Staphylococcus aureus SAUSA300_0589 Aldo/keto reductase family protein

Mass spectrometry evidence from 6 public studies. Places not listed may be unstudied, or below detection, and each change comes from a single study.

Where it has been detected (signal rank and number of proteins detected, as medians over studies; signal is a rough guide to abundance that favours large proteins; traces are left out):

cultured cells: #570 of 1400 (6 studies, 390 to 780)

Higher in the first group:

cells of Staphylococcus aureus USA300 LAC grown in TSB | 16 h vs 3 h of growth | 1.6× (n=4)

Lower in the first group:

Staphylococcus aureus USA300 LAC wild-type cells grown in TSB | 500 µM 2,2-dipyridyl (6 h) vs untreated | 1.8× (n=3)